== Osmotically inducible protein OsmC (osmC), Pseudomonas putida ==

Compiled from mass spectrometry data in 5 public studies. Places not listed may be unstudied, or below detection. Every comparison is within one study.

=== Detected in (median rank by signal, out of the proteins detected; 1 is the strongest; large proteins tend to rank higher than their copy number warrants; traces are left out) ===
• cultured cells [rank 1100 of 2200 (4 studies, 1000 to 1600)]

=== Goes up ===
• 2 g/L isoprenol vs glucose — Pseudomonas putida KT2440 wild-type cells carrying plasmid pTE518 — quantified only in 2 g/L isoprenol (n=2)
• 24 h vs 8 h in deepwell plates — Pseudomonas putida KT2440 engineered strain 2595 — 21× (n=3)
• 48 h vs 8 h in deepwell plates — Pseudomonas putida KT2440 engineered strain 2595 — 22× (n=3)
• 48 h vs 8 h in tubes — Pseudomonas putida KT2440 engineered strain 2595 — 12× (n=3)
• CRISPRi PP_0751+PP_4191 vs control strain — Pseudomonas putida KT2440 CRISPRi strains engineered for isoprenol production — 1.5× (n=3)
• CRISPRi PP_0751+PP_4192 vs control strain — Pseudomonas putida KT2440 CRISPRi strains engineered for isoprenol production — 1.7× (n=3)
• 0.2 mM NaF vs no NaF in crcB deletion — Pseudomonas putida KT2440 cells in early exponential growth — 1.6× (n=3)

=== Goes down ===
• CRISPRi of PP_0813, PP_0814 vs control strain — Pseudomonas putida KT2440 isoprenol-producing CRISPRi strains — 5.7× (n=3)
• CRISPRi PP_0368/PP_0812/PP_1769 array vs control strain — Pseudomonas putida KT2440 cultures carrying CRISPRi gRNA arrays — quantified only in control (n=3)